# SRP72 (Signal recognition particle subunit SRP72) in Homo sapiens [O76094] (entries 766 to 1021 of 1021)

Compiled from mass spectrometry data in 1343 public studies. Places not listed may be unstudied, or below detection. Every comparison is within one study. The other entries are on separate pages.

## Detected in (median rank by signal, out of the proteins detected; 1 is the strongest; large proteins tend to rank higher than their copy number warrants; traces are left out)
- cerebellum — no. 2500 of 3700 (4 studies, 1900 to 2700)
- skull bone marrow — no. 2700 of 4300 (1 study)
- transplanted colon organoids — no. 2800 of 4700 (1 study)
- skin tumor — no. 3500 of 6500 (1 study)
- vertebra bone marrow — no. 3500 of 5400 (1 study)
- perirhinal cortex — no. 3300 of 4900 (1 study)
- CA1 region of hippocampus — no. 3600 of 5300 (1 study)

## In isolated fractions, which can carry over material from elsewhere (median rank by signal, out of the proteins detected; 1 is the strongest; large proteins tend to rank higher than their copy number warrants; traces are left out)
- SH-SY5Y cells, extracellular neuromelanin-like granules — no. 44 of 1900 (1 study)
- K562 cells, extracellular vesicles — no. 82 of 1700 (2 studies, 71 to 92)
- T47D cells, mitochondria — no. 160 of 2100 (1 study)
- MDA-MB-231 cells, mitochondria — no. 180 of 2100 (1 study)
- 16HBE14o- cells, microvesicles — no. 300 of 3800 (1 study)
- IMR-90 cells, insoluble fraction — no. 420 of 7300 (1 study)
- Huh7 cells, cytoplasm — no. 380 of 5700 (1 study)
- HEK293 cells, nucleoplasm — no. 360 of 4000 (1 study)
- virions (Zaire ebolavirus with Homo sapiens) — no. 340 of 3300 (1 study)
- HL-60 cells, nucleus — no. 230 of 1300 (1 study)
- 16HBE14o- cells, microvesicles (Homo sapiens with Mycobacteroides abscessus) — no. 440 of 4500 (1 study)
- HEK293 cells, cytosol — no. 390 of 3500 (1 study)
- PC-3 cells, membranes — no. 460 of 4600 (1 study)
- fetal cortex cerebroids, soluble ECM fraction — no. 430 of 2800 (1 study)
- HEK293F cells, cytoplasm — no. 620 of 5700 (1 study)
- NCI-H358 cells in decellularized lung scaffold, extracellular matrix extract (Homo sapiens with Rattus norvegicus) — no. 440 of 3000 (1 study)
- K562 cells, lysosomes — no. 530 of 3700 (1 study)
- fibroblasts, cytosol — no. 680 of 6100 (1 study)
- fibroblasts, organelles — no. 720 of 6700 (1 study)
- HEK293 cells, polysome fractions 9-10 — no. 470 of 2900 (1 study)
- fibroblasts, cytosol (Homo sapiens with Murine respirovirus) — no. 700 of 5900 (1 study)
- HEK293T cells, gel filtration complex fractions — no. 360 of 1500 (1 study)
- K562 cells, lysosomal insoluble fraction — no. 560 of 3600 (1 study)
- HEK293T cells, microsomes — no. 740 of 6400 (1 study)
- HEK293T cells, REEP5-positive ER membrane vesicles — no. 580 of 3700 (1 study)
- fibroblasts, organelles (Homo sapiens with Murine respirovirus) — no. 780 of 6700 (1 study)
- HEK293F cells, microsomes — no. 570 of 3500 (1 study)
- LNCaP cells, extracellular vesicles — no. 610 of 3800 (1 study)
- PC-3 cells, extracellular vesicles — no. 590 of 3600 (1 study)
- PANC-1 cells, cell surface — no. 380 of 1400 (1 study)
- fibroblasts, nucleus (Homo sapiens with Murine respirovirus) — no. 820 of 6600 (1 study)
- HT-1197 cells, amyloid fraction — no. 390 of 1500 (1 study)
- fibroblasts, nucleus — no. 830 of 6600 (1 study)
- K562 cells, NP-40-soluble fraction — no. 760 of 5400 (1 study)
- iPSC-derived cortical neurons, insoluble fraction — no. 580 of 3200 (1 study)
- Jurkat cells, extracellular vesicles — no. 580 of 3100 (2 studies, 350 to 820)
- engineered vascular tissue, ECM-enriched extract (guanidine) — no. 970 of 7800 (1 study)
- AC16 cells, extracellular vesicles — no. 500 of 2000 (1 study)
- HEK293T cells, extracellular vesicles — no. 660 of 3400 (2 studies, 640 to 680)
- primary NK cells, extracellular vesicles — no. 480 of 1700 (1 study)
- fetal cortex cerebroids, insoluble extracellular matrix fraction — no. 580 of 2500 (1 study)
- MCF-12F cells, mitochondria — no. 530 of 2100 (1 study)
- KE-37 cells, centrosomes — no. 640 of 3000 (1 study)
- HCT116 cells, cytoplasm — no. 640 of 3000 (2 studies, 550 to 730)
- LAPC-4 cells, extracellular vesicles — no. 900 of 5600 (1 study)
- RPMI 8226 cells, cell surface — no. 620 of 2600 (2 studies, 400 to 850)
- NCI-H358 tumoroids, extracellular matrix extract — no. 620 of 2500 (1 study)
- Jurkat cells, nucleus — no. 540 of 1900 (1 study)
- KBM-7 cells, chromatin — no. 720 of 3200 (1 study)
- virions (Human betaherpesvirus 5 with Homo sapiens) — no. 660 of 2800 (1 study)
- MDA-MB-231 cells, membranes — no. 830 of 4300 (1 study)
- MOLM-13 cells, mitochondria — no. 590 of 2100 (1 study)
- HCT116 cells, nucleus — no. 770 of 3500 (3 studies, 500 to 1300)
- MOLM-14 cells, extracellular vesicles — no. 700 of 2800 (1 study)
- metastatic melanoma tissue, extracellular vesicles — no. 1000 of 6000 (1 study)
- AMO-1 cells, cell surface — no. 780 of 3300 (2 studies, 700 to 850)
- HCT116 cells, membranes — no. 830 of 3800 (1 study)
- BEAS-2B cells, cytoplasm — no. 840 of 3800 (1 study)
- MDA-MB-231 cells, nucleus — no. 930 of 4600 (1 study)
- pancreatic cancer cell lines, nucleus — no. 730 of 2800 (1 study)
- C-33 A cells, cytoplasm — no. 660 of 2300 (1 study)
- HEK293 cells, soluble fraction — no. 900 of 4300 (1 study)
- BEAS-2B cells, nucleus — no. 830 of 3600 (1 study)
- BLaER1 cells, chromatin — no. 960 of 4800 (1 study)
- MIA PaCa-2 cells, membranes — no. 680 of 2300 (1 study)
- HEK293T cells, FUS droplets — no. 700 of 2400 (1 study)
- L363 cells, cell surface — no. 780 of 3000 (1 study)
- cerebral cortex, microvessels — no. 1100 of 6100 (1 study)
- MM.1S cells, cell surface — no. 800 of 2900 (1 study)
- HEK293 cells, exported nanoparticle-condensate complexes — no. 750 of 2500 (1 study)
- kidney organoids, cellular fraction — no. 960 of 4100 (1 study)
- H1299 cells, nuclear inclusions — no. 910 of 3300 (1 study)
- liver, microsomes — no. 980 of 3800 (1 study)
- HBEC34-KT cells, culture medium — no. 1100 of 5000 (1 study)
- naive pluripotent stem cells, chromatin — no. 1200 of 5600 (1 study)
- kidney organoids, extracellular matrix — no. 950 of 3500 (1 study)
- rhabdomyosarcoma cells, membranes — no. 1100 of 4500 (1 study)
- Huh7 cells, nucleus — no. 1100 of 4200 (1 study)
- vascular smooth muscle cells, extracellular vesicles — no. 1000 of 3900 (1 study)
- RPE1 cells, chromatin — no. 1100 of 4600 (1 study)
- neuroblastoma xenograft, plasma membrane — no. 1100 of 4500 (1 study)
- iPSC-derived cardiac fibroblast matrix, decellularized extracellular matrix — no. 1300 of 5700 (1 study)
- retinal pigment epithelium, mitochondria-enriched fraction — no. 1100 of 4100 (1 study)
- lung cancer cell lines, culture medium — no. 1100 of 4100 (1 study)
- NGP cells, plasma membrane — no. 1300 of 5500 (1 study)
- cerebral cortex, synaptoneurosomes — no. 1300 of 5400 (1 study)
- cancer-associated fibroblasts, culture medium — no. 1200 of 4100 (1 study)
- foreskin fibroblasts, cytoplasm — no. 1500 of 5900 (1 study)
- engineered vascular tissue, soluble extract — no. 1800 of 8100 (1 study)
- spinal cord, synaptoneurosomes — no. 1600 of 5500 (1 study)
- glioblastoma cells, mitochondria-associated membranes — no. 2100 of 7500 (1 study)

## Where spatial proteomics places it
- cytosol, including cytoskeleton — HCC827 cells, MCF7 cells, NCI-H322 cells, U251 cells
- dense cytosol — MRC-5 cells, fibroblasts

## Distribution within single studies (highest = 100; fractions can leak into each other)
- THP-1 cells 100, Mono-Mac-6 cells 96, Kasumi-1 cells 95, MM6 cells 93, down to RS4;11 cells 38
- SK-BR-3 cells membranes 100, PNT2 cells membranes 29, Caco-2 cells membranes 18
- PANC-1 cells 100, PANC-1 and stellate cell co-culture 72, pancreatic stellate cells 39
- OVSAHO cells 100, NIH:OVCAR-3 cells 83, CaOV3 cells 83, JHOC-5 cells 77, down to KURAMOCHI cells 41
- T47D cells mitochondria 100, MDA-MB-231 cells mitochondria 85, MCF-12F cells mitochondria 12
- fractions of MDA-MB-231 cells: small extracellular vesicles 100, blebbisomes 51, motile vesicles 37, large extracellular vesicles 32

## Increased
- PeS-9 (4 µM, 48 h) vs DMSO vehicle — human 22Rv1 prostate cancer cells — 1.6-fold (n=3)
- dBET6-resistant vs parental — human A1847 ovarian cancer cells — 1.5-fold (n=4)
- EBV infection (4 days) vs uninfected — primary B cells isolated from human peripheral blood and cultured — 1.3-fold (n=3)
- EBV infection (7 days) vs uninfected — primary B cells isolated from human peripheral blood and cultured — 1.4-fold (n=3)
- EBV infection (14 days) vs uninfected — primary B cells isolated from human peripheral blood and cultured — 1.4-fold (n=3)
- EBV infection (28 days) vs uninfected — primary B cells isolated from human peripheral blood and cultured — 1.5-fold (n=3)
- bone marrow (immature) reticulocytes vs circulating reticulocytes — human bone marrow reticulocytes vs human circulating reticulocytes isolated from peripheral blood — 1.7-fold (n=4)
- triple-negative breast tumor vs matched adjacent non-tumor tissue — surgically resected breast tissue from patients with triple-negative breast cancer — 1.6-fold (n=9)
- RS-35d (20 µM, 24 h) vs DMSO vehicle — human BxPC-3 pancreatic ductal adenocarcinoma cells — 1.7-fold (n=3)
- SARS-CoV-2 infection (24 h) vs mock — human Calu-3 cells — 1.5-fold (n=3)
- active eosinophilic esophagitis vs controls without active disease — esophageal biopsies from people — 1.8-fold (n=15)
- 50 µM mitragynine (24 h) vs DMSO vehicle — human HT-29 colorectal adenocarcinoma cells — 1.8-fold (n=5)
- Zika virus infection vs mock, in empty-vector control cells — human Huh7.5 hepatoma cells transduced with lentivirus — 1.6-fold (n=4)
- chronic BRAF-inhibitor resistant vs parental, both DMSO-treated — human K029A melanoma cells — 1.4-fold (n=3)
- lung tumor vs normal tumor-adjacent tissue — lung tissue of non-small cell lung cancer patients — 1.5-fold (n=25)
- Plasmax vs DMEM culture medium — human MDA-MB-231BR breast cancer cells — quantified only in Plasmax (n=3)
- PC3 prostate cancer cells vs benign RWPE-1 cells, both in MEM — human PC3 prostate cancer cells vs human RWPE-1 benign prostate epithelial cells — 1.5-fold (n=3)
- cisplatin-induced drug-resistant cells vs parental — single human PC3 prostate cancer cells — 1.7-fold (n=72)
- SW620 vs SW480 cells — human SW620 colorectal adenocarcinoma cells vs human SW480 colorectal adenocarcinoma cells — 1.3-fold (n=3)
- TNF plus Smac mimetic plus IDN-6556 (7 h) vs untreated — culture supernatant of human U937 cells — 2.2-fold (n=4)
- IDN-6556 added to TNF plus Smac mimetic (7 h) — culture supernatant of human U937 cells — 2.1-fold (n=4)

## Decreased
- paraquat (100 µM, 24 h) vs untreated — primary human brain microvascular endothelial cells — 4-fold (n=3)
- BT-549 triple-negative breast cancer cells vs non-tumorigenic MCF-10A cells — human BT-549 breast cancer cells vs human MCF-10A breast epithelial cells — 1.9-fold (n=9)
- 60 days of differentiation vs undifferentiated stem cells — human neocortex-derived neuroepithelial stem cell cultures — 3-fold (n=3)
- 90 days of differentiation vs undifferentiated stem cells — human neocortex-derived neuroepithelial stem cell cultures — 2.4-fold (n=3)
- neoplastic parenchyma vs histologically healthy acinar parenchyma — microdissected parenchymal regions of pancreas from pancreatic ductal adenocarcinoma patients — 1.8-fold (n=9)
- cerebral amyloid angiopathy vs non-demented controls (Braak 0-3) — frontal cortex tissue homogenates from human donors — 1.5-fold (n=5)
- gefitinib-resistant HCC827/GR vs parental HCC827 — human HCC827 lung adenocarcinoma cells — 1.6-fold (n=3)
- chronic heat stress 39 °C for 4 days vs 37 °C, wild type — human HEK293T cells — 1.5-fold (n=3)
- LYN knockout vs wild type — secreted proteins in serum-free conditioned medium of human HS-5 bone marrow stromal cells — quantified only in LYN WT (n=3)
- SARS-CoV infection (24 h) vs mock — human Huh7 hepatoma cells — 1.4-fold (n=3)
- day 8 vs day 0 of neuronal differentiation — H9 human embryonic stem cells differentiating into induced neurons by NGN2 induction — 1.4-fold (n=2)
- day 10 vs day 0 of neuronal differentiation — H9 human embryonic stem cells differentiating into induced neurons by NGN2 induction — 1.4-fold (n=2)
- 9 days of differentiation vs undifferentiated iPSCs — human iPSC-derived NGN2-induced glial-free excitatory neurons (igNeurons) differentiated from iPSCs — 2-fold (n=3)
- day 40 neurons vs undifferentiated iPSCs — human iPSC-derived NGN2-induced glial-free excitatory neurons (igNeurons) differentiated from iPSCs — 1.9-fold (n=3)
- day 60 vs day 5 of maturation, cTnC D65A mutant — human iPSC-derived cardiomyocytes — 1.8-fold (n=3)
- day 5 vs day 0 of doxycycline-induced NGN3 differentiation — human NGN3-inducible iPSC-derived neurons (NGN3m line) differentiated in culture — 1.7-fold (n=3)
- day 13 of differentiation vs day 0 iPSCs — human Ff-I01 iPSCs differentiated into hepatocyte-like cells in 2D culture — 1.3-fold (n=3)
- day 17 of differentiation vs day 0 iPSCs — human Ff-I01 iPSCs differentiated into hepatocyte-like cells in 2D culture — 1.5-fold (n=2)
- formalin-fixed paraffin-embedded vs fresh frozen preservation — WHO grade I meningioma tumour tissue from patients — 1.7-fold (n=8)
- acinar cell carcinoma vs normal — formalin-fixed paraffin-embedded pancreas tissue from people — 2.3-fold (n=9)
- pancreatoblastoma vs normal — formalin-fixed paraffin-embedded pancreas tissue from people — 3.8-fold (n=9)
- pancreatic ductal adenocarcinoma vs normal — formalin-fixed paraffin-embedded pancreas tissue from people — 4-fold (n=9)
- long-term zinc treatment vs untreated — human PC-3 prostate cancer cells — 1.5-fold (n=3)
- oxaliplatin vs untreated, both with OGT knockdown — human SW620 colorectal cancer cells — 3.4-fold (n=3)
- DON vs untreated — human U937 promonocytic cells — 1.3-fold (n=3)
- DON plus prostratin vs untreated — human U937 promonocytic cells — 1.3-fold (n=3)
- reconditioning with whole blood vs decellularized — tissue-engineered human veins — 1.5-fold (n=15)
- aging vs control — human WI-38 fibroblast cells — 1.5-fold

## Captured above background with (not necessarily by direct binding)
- HA-SARS-CoV ORF9b pull-down vs control pull-down — anti-HA pull-downs from human A549 cells expressing HA-tagged viral proteins — 3.1-fold (n=4)
- KRAS G12V PhastID pull-down vs no-bait control — PhastID proximity-labeling streptavidin pull-downs from human A549 cells — 3.7-fold (n=3)
- anti-SND1 pull-down vs IgG, uninfected cells — co-immunoprecipitations from human A549-ACE2 cells — 2.6-fold (n=2)
- anti-SND1 pull-down vs IgG, SARS-CoV-2 infected cells — co-immunoprecipitations from human A549-ACE2 cells — 2.5-fold (n=2)
- 45S rRNA FISH+ labeling vs control — streptavidin pull-downs of biotinylated proteins from fixed human cultured cells — 4.8-fold (n=3)
- LNA phosphorothioate SSO pull-down vs beads alone — streptavidin bead pull-downs from lysates of differentiated human KM571 muscle cells — 14-fold (n=3)
- 2'MOE phosphorothioate SSO pull-down vs beads alone — streptavidin bead pull-downs from lysates of differentiated human KM571 muscle cells — 7.4-fold (n=3)
- tcDNA phosphorothioate SSO pull-down vs beads alone — streptavidin bead pull-downs from lysates of differentiated human KM571 muscle cells — 6.5-fold (n=3)
- tcDNA TSB-C1 pull-down vs beads alone — streptavidin bead pull-downs from lysates of differentiated human KM571 muscle cells — 5.4-fold (n=3)
- tcDNA TSB-T3 pull-down vs beads alone — streptavidin bead pull-downs from lysates of differentiated human KM571 muscle cells — 6.8-fold (n=3)
- mEGFP-STXBP5 VAMP-like domain pull-down vs mEGFP alone — GFP-nanobody pull-downs from human endothelial cells expressing mEGFP-tagged proteins — 2.5-fold (n=3)
- RNA1.2 sense probe vs antisense probe — lncRNA RAP-MS pull-downs from human foreskin fibroblasts lytically infected with HCMV Toledo — quantified only in RNA1.2 sense (n=2)
- RNA4.9 sense probe vs antisense probe — lncRNA RAP-MS pull-downs from human foreskin fibroblasts lytically infected with HCMV Toledo — quantified only in RNA4.9 sense (n=2)
- anti-Protrudin immunoprecipitation vs no-antibody control — immunoprecipitates from DSP-crosslinked human HCT116 cells — 4.2-fold (n=3)
- DDX5 IP vs IgG IP, mock-infected — anti-DDX5 immunoprecipitates from human HCT116 cells — quantified only in Mock DDX5 (n=2)
- DDX5 IP vs IgG IP, SINV-infected — anti-DDX5 immunoprecipitates from human HCT116 cells — quantified only in SINV DDX5 (n=3)
- TSR1-GFP pull-down vs untagged control — anti-GFP pull-downs from human HCT116 cells — 3.2-fold (n=3)
- Kir2.1 Δ314-315 mutant BioID vs transmembrane control BioID — BirA*-FLAG bait BioID streptavidin pull-downs from human Flp-In T-REx 293 cells — 10-fold (n=3)
- ZCCHC4-GFP pull-down vs GFP alone — anti-GFP pull-downs from human HEK293 cells expressing ZCCHC4-GFP vs anti-GFP pull-downs from human HEK293 cells expressing GFP — 3.3-fold (n=6)
- wild-type FUBI-eS30-StHA pull-down vs HASt-GFP pull-down — StrepTactin pull-downs from human HEK293 Flp-In T-REx cells — quantified only in FUBI-eS30 WT (n=3)
- G73,74A FUBI-eS30-StHA pull-down vs HASt-GFP pull-down — StrepTactin pull-downs from human HEK293 Flp-In T-REx cells — quantified only in G73,74A mutant (n=3)
- G74V FUBI-eS30-StHA pull-down vs HASt-GFP pull-down — StrepTactin pull-downs from human HEK293 Flp-In T-REx cells — quantified only in G74V mutant (n=3)
- alkyne probe ABP816 pull-down vs DMSO — streptavidin pull-downs of probe-labelled HEK293 cell lysate — quantified only in Probe ABP816 (n=3)
- HA-CCDC127 pull-down vs mock, both in FAM136A knockout cells — anti-HA immunoprecipitates from human HEK293 Flp-In T-REx FAM136A knockout cells grown on glucose — quantified only in HA-CCDC127 (n=4)
- anti-CCT3 IP vs mock IgG IP, cytoplasmic fraction — pull-downs from the cytoplasmic fraction of DSP-crosslinked human HEK293-F cells — quantified only in cytoplasm CCT3 (n=4)
- TurboID-RNF10 (24 h) pull-down vs TurboID-eGFP (6 h induction) pull-down — streptavidin pull-downs of biotinylated proteins from human HEK293 Flp-In cells expressing TurboID-RNF10 vs streptavidin pull-downs of biotinylated proteins from human HEK293 Flp-In cells expressing TurboID-eGFP — 2.1-fold (n=3)
- H1.2 pull-down vs empty beads — Strep-Tactin pull-downs from human HEK293T cell lysate — 34-fold (n=3)
- StrepII-GIGYF2 pull-down vs mock transfection beads — StrepII pull-downs from human HEK293T cells — 2.4-fold (n=3)
- StrepII-GIGYF2 pull-down with RNase A vs mock transfection beads — StrepII pull-downs from human HEK293T cells — 3.8-fold (n=3)
- StrepII-GIGYF2 pull-down from spliceostatin A-treated cells vs mock transfection beads — StrepII pull-downs from human HEK293T cells — 2.4-fold (n=3)
- RPL19-9xFLAG pull-down vs parental HEK293T pull-down — anti-FLAG pull-downs from human HEK293T cells — quantified only in RPL19 bait (n=4)
- FLAG-MAPK1 pull-down vs empty vector pull-down — anti-FLAG pull-downs from human HKE3 colon cancer cells — 3.3-fold (n=6)
- EVI1 pull-down vs IgG control — anti-EVI1 RIME pull-downs from human HNT34 cells — quantified only in EVI1 pull-down (n=2)
- MBD3-3xFLAG pull-down vs untagged control pull-down — anti-FLAG pull-downs from nuclear extract of human induced pluripotent stem cells — quantified only in MBD3-FLAG (n=3)
- IFNAR1-TurboID vs Lyn11-GFP-TurboID, both with IFN-α2 for 20 min — streptavidin pull-downs of biotinylated proteins from human MRC-5/hTERT lung fibroblasts expressing TurboID fusions — 39-fold (n=3)
- IFNAR2-TurboID vs Lyn11-GFP-TurboID, both with IFN-α2 for 20 min — streptavidin pull-downs of biotinylated proteins from human MRC-5/hTERT lung fibroblasts expressing TurboID fusions — 5-fold (n=3)
- vA-202 lncRNA pull-down vs beads-only control — streptavidin bead pull-downs from human ovarian cancer epithelial cell lysate — quantified only in vA-202 RNA (n=3)
- ORF57::mCherry pull-down vs mCherry alone, both with 300 µM sodium arsenite for 90 min — anti-RFP pull-downs from human SH-SY5Y cells expressing ORF57::mCherry vs anti-RFP pull-downs from human SH-SY5Y cells expressing mCherry — 2.4-fold (n=4)
- probe PP-2 vs parent compound without probe — biotin-neutravidin enrichments of photo-crosslinked, clicked proteins from human SJSA-1 osteosarcoma cells — quantified only in probe (n=4)
- Rev-FLAG-Myc pull-down vs mCherry-Nef control virus pull-down — anti-FLAG pull-downs from HIV-1 infected human SupT1 cells — 53-fold (n=3)
- CDK11 pull-down vs rabbit IgG, DMSO-treated cells — pull-downs from nuclear and chromatin lysates of human THP-1 cells — quantified only in CDK11 DMSO (n=3)
- CDK11 pull-down vs rabbit IgG, OTS964-treated cells — pull-downs from nuclear and chromatin lysates of human THP-1 cells — quantified only in CDK11 OTS964 (n=3)
- GFP-FAM111A wild type with doxycycline vs no doxycycline — GFP-Trap pull-downs from human U2OS cells with doxycycline-inducible GFP-FAM111 constructs — 4.9-fold (n=3)

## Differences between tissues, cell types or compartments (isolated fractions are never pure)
- nucleus vs cytoplasm in mock-infected cells — Homo sapiens cultured cells — 2.7-fold lower (n=4)
- supermeres vs extracellular vesicle pellet, 3D culture — conditioned medium of human DiFi colorectal cancer cells — quantified only in EV pellet 3D (n=3)
- fibroblastic foci vs IPF alveoli — laser-capture microdissected formalin-fixed lung tissue from humans — 7.7-fold higher (n=12)
- nuclear vs cytoplasmic fraction, mock-infected — Homo sapiens foreskin fibroblasts — 12-fold lower (n=3)
- nuclear fraction vs cytoplasmic fraction — Homo sapiens HEK293F cells — 3.3-fold lower (n=4)
- KURAMOCHI vs OVSAHO cells — Homo sapiens — 2.4-fold lower (n=6)
- KURAMOCHI vs NIHOVCAR3 cells — Homo sapiens — 2-fold lower (n=6)
- KURAMOCHI vs CAOV3 cells — Homo sapiens — 2.1-fold lower (n=6)
- low-density vs normal-density neutrophils, both from G-CSF-treated donors — Homo sapiens — 2.6-fold higher (n=6)
- MoVes vs small EVs — extracellular vesicles from human MDA-MB-231 breast cancer cells — 2.6-fold lower (n=3)
- nucleus vs whole cell input — human neural stem cells — 1.6-fold lower (n=4)
- nucleus vs cytosol — human neural stem cells — 1.9-fold lower (n=4)
- ductal organoids vs exocrine tissue — Homo sapiens — 2.7-fold lower (n=2)
- islets vs exocrine tissue, non-pregnant — Homo sapiens — 1.8-fold lower (n=6)
- stroma vs tumor epithelium — Homo sapiens — 1.6-fold lower (n=15)
- PC3 vs 22RV1 cells, both vehicle controls in full medium — Homo sapiens — 3.5-fold higher (n=2)
- SCC-25 cells vs HSC-6 cells — Homo sapiens — 2.6-fold higher (n=3)
- extracellular vesicles vs whole cell lysate — Homo sapiens trophectoderm stem cells — 1.7-fold lower (n=6)

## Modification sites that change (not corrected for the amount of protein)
- K403 acetylation (O76094): HDAC3 knockout with catalytically inactive HDAC3 vs wild type — human HAP1 cells — 1.8-fold lower (n=3)
- K84 acetylation (O76094): HDAC3 knockout with catalytically inactive HDAC3 vs wild type — human HAP1 cells — 1.8-fold lower (n=3)
- S3 phosphorylation (O76094): 10% serum (10 min) vs untreated — human ML-1 cells — 18-fold lower (n=4)
- S443 phosphorylation (O76094): 10% serum (10 min) vs untreated — human DLD-1 cells — 5.8-fold higher (n=4)
- S524 phosphorylation (O76094): DYRK1A(WT)-SFB overexpression vs parental — human RPE-1 retinal pigment epithelial cells — 1.4-fold higher (n=4)
- S524 phosphorylation (O76094): kinase-dead DYRK1A(K188R)-SFB vs wild-type DYRK1A-SFB overexpression — human RPE-1 retinal pigment epithelial cells — 1.5-fold lower (n=4)
- S541 phosphorylation (O76094): MRTX1257 (24 h) vs DMSO — human MIA PaCa-2 pancreatic cancer cells — 2.4-fold higher (n=4)
- S541 phosphorylation (O76094): vvDD-IL2 vaccinia virus infection vs mock — human PANC-1 pancreatic carcinoma cells — 4.7-fold higher (n=4)
- S610 phosphorylation (O76094): 10% serum (10 min) vs untreated — human cardiac myocytes (HCM) in culture — 8.3-fold higher (n=4)
- S610 phosphorylation (O76094): vvDD-IL2 vaccinia virus infection vs mock — human PANC-1 pancreatic carcinoma cells — 2.4-fold higher (n=4)
- S611 phosphorylation (O76094): 30 min anti-IgM stimulation vs unstimulated, both with DMSO solvent — human BL-2 Burkitt lymphoma cells — 1.3-fold higher (n=2)
- S616 phosphorylation (O76094): 30 min anti-IgM stimulation vs unstimulated, both with DMSO solvent — human BL-2 Burkitt lymphoma cells — 1.7-fold lower (n=2)
- S616 phosphorylation (O76094): cisplatin for 24 h vs untreated, V5-CT45 cells — human OVCAR5 ovarian cancer cells — 1.9-fold lower (n=4)
- S621 phosphorylation (O76094): CT45 siRNA vs control siRNA, untreated — human 59M ovarian cancer cells — 1.7-fold higher (n=4)
- S621 phosphorylation (O76094): CT45 siRNA vs control siRNA, carboplatin — human 59M ovarian cancer cells — 1.6-fold higher (n=4)
- S621 phosphorylation (O76094): MRTX1257 (72 h) vs DMSO — human NCI-H358 lung cancer cells — 1.4-fold lower (n=4)
- S621 phosphorylation (O76094): Salmonella infection (30 min) vs uninfected — human HCT116 cells — 1.7-fold lower (n=3)
- S621 phosphorylation (O76094): Salmonella infection (2 h) vs uninfected — human HCT116 cells — 2-fold lower (n=3)
- S621 phosphorylation (O76094): USP7 inhibitor (4 h) vs untreated — human retinal pigment epithelial cells — 1.4-fold lower (n=2)
- S621 phosphorylation (O76094): okadaic acid vs untreated — human retinal pigment epithelial cells — 1.5-fold lower (n=3)
- S621 phosphorylation (O76094): 2 µM rosiglitazone vs solvent control — differentiated human SGBS adipocytes at day 12 — 6.9-fold higher (n=4)
- S621 phosphorylation (O76094): differentiated adipocytes (solvent) vs preadipocytes — differentiated human SGBS adipocytes at day 12 vs human SGBS preadipocytes — 1.8-fold lower (n=4)
- S621 phosphorylation (O76094): hypoxia and glucose deprivation vs normoxia and glucose-replete — human T24 bladder cancer cells — 1.8-fold lower (n=3)
- S625 phosphorylation (O76094): USP7 inhibitor (4 h) vs untreated — human retinal pigment epithelial cells — 1.3-fold lower (n=2)
- S625 phosphorylation (O76094): okadaic acid vs untreated — human retinal pigment epithelial cells — 1.3-fold lower (n=3)
- S625 phosphorylation (O76094): hypoxia and glucose deprivation vs normoxia and glucose-replete — human T24 bladder cancer cells — 2-fold lower (n=3)
- S630 phosphorylation (O76094): CT45 siRNA vs control siRNA, carboplatin — human 59M ovarian cancer cells — 2.8-fold higher (n=4)
- S630 phosphorylation (O76094): 10% serum (10 min) vs untreated — human cardiac myocytes (HCM) in culture — 3-fold lower (n=4)
- S630 phosphorylation (O76094): 10% serum (10 min) vs untreated — human DLD-1 cells — 3.4-fold lower (n=4)
- S630 phosphorylation (O76094): 10% serum (10 min) vs untreated — human ML-1 cells — 63-fold lower (n=4)
- S630 phosphorylation (O76094): 2 µM rosiglitazone vs solvent control — differentiated human SGBS adipocytes at day 12 — 2.5-fold higher (n=4)
- S635 phosphorylation (O76094): additional 10% serum (10 min) vs untreated — human SU-DHL-4 cells — 44-fold lower (n=4)
- T528 phosphorylation (O76094): vvDD-IL2 vaccinia virus infection vs mock — human PANC-1 pancreatic carcinoma cells — 2.6-fold higher (n=4)
- T538 phosphorylation (O76094): vvDD-IL2 vaccinia virus infection vs mock — human PANC-1 pancreatic carcinoma cells — 1.4-fold higher (n=4)
- T571 phosphorylation (O76094): MRTX1257 (72 h) vs DMSO — human NCI-H358 lung cancer cells — 1.5-fold lower (n=4)
- T571 phosphorylation (O76094): 4 days vs 0 min of differentiation — human pluripotent stem cells differentiating into cerebral organoids — 1.8-fold lower (n=4)
- T571 phosphorylation (O76094): 8 days vs 0 min of differentiation — human pluripotent stem cells differentiating into cerebral organoids — 3-fold lower (n=4)
- T618 phosphorylation (O76094): 30 min anti-IgM stimulation vs unstimulated, both with DMSO solvent — human BL-2 Burkitt lymphoma cells — 1.4-fold higher (n=2)
- T624 phosphorylation (O76094): okadaic acid vs untreated — human retinal pigment epithelial cells — 1.4-fold lower (n=3)
- T624 phosphorylation (O76094): 2 µM rosiglitazone vs solvent control — differentiated human SGBS adipocytes at day 12 — quantified only in rosiglitazone (n=4)